Long-chain-fatty-acid--CoA ligase ACSBG1 (Acsbg1), Rattus norvegicus

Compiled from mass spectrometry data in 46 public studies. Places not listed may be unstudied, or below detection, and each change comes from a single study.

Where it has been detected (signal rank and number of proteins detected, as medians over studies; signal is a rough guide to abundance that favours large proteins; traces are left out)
- Sertoli cells	#69 of 4400 (1 study)
- ovary	#140 of 2400 (1 study)
- lateral septum	#220 of 3800 (1 study)
- testis	#280 of 3000 (4 studies, 210 to 380)
- medial amygdala	#440 of 4500 (1 study)
- spermatocytes	#450 of 4300 (1 study)
- oligodendrocyte precursor cells	#400 of 3400 (1 study)
- neurointermediate lobe of pituitary	#670 of 7400 (2 studies, 660 to 670)
- cerebellum molecular layer	#590 of 5100 (1 study)
- cerebellar white matter	#580 of 4900 (1 study)
- spinal cord	#710 of 5500 (4 studies, 530 to 820)
- spinal dorsal horn	#460 of 1700 (1 study)
- hippocampus	#730 of 4200 (10 studies, middle half 530 to 950)
- neocortex	#660 of 3300 (1 study)
- medial prefrontal cortex	#790 of 4500 (1 study)
- spermatids	#870 of 4200 (1 study)
- brain	#770 of 3000 (8 studies, middle half 690 to 880)
- trigeminal ganglion	#1000 of 4800 (1 study)
- frontal cortex	#1200 of 5800 (2 studies, 880 to 1500)
- cortical neurons	#1100 of 4700 (1 study)
- nucleus accumbens	#1400 of 5900 (2 studies, 1200 to 1600)
- visual cortex	#1200 of 1900 (1 study)
- prostate	#2300 of 3900 (1 study)

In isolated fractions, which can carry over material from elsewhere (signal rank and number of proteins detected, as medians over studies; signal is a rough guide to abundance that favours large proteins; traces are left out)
- spermatids, manchette	#83 of 1700 (1 study)
- hippocampus, synaptoneurosomes	#370 of 3800 (1 study)
- hippocampus, synaptosomes	#400 of 2100 (1 study)
- frontal cortex, synaptosomes	#870 of 6700 (1 study)
- liver, microsomes	#1600 of 5400 (1 study)

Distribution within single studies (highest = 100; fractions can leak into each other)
- testis 100, brain 30, spleen 2
- testis 100, lung 4

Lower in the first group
- iE-DAP (24 h) vs untreated, in rat alveolar macrophage NR8383 cells: 1.7× (n=4)
- Fbxw7 siRNA knockdown vs non-targeting control siRNA, in rat primary oligodendrocyte precursor cells differentiated into oligodendrocytes in culture for 72 h after siRNA electroporation: 1.3× (n=5)

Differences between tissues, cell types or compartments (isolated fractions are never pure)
- synaptic vesicle fraction vs synaptosome fraction, in Rattus norvegicus brain: 3.6× lower (n=3)
- brain vs liver, in Rattus norvegicus: quantified only in brain (n=3)
- testis vs liver, both fresh frozen, in Rattus norvegicus: quantified only in testis frozen (n=4)